Gykl1 – glycerol kinase in Mus musculus [Q8C635]

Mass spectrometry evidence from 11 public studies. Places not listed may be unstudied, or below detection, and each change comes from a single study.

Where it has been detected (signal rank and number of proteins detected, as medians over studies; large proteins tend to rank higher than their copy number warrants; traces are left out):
- sperm [no. 530 of 4600 (2 studies, 250 to 820)]
- testis [no. 550 of 4000 (4 studies, 100 to 1800)]
- astrocytes [no. 1100 of 6100 (1 study)]
- intestine [no. 1800 of 8000 (1 study)]
- glomeruli [no. 5100 of 9700 (1 study)]

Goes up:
- 12 weeks high-fat diet vs chow diet, in wild type, in brown adipose tissue of mice: 2.6× (n=4)

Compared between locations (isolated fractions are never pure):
- kidney vs liver, ZT10, in Mus musculus nuclear extract: quantified only in Kidney ZT10 (n=3)